Title: Glycine max LOC100301880, Peroxisomal biogenesis factor 11 family protein

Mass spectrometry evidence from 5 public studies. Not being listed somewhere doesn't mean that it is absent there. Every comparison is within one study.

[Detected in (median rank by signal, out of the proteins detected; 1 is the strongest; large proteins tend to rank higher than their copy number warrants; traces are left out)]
  leaf	rank 870 of 1900 (3 studies, 520 to 2000)
  root	rank 2200 of 5500 (1 study)
  alternative protein food	rank 3000 of 4300 (1 study)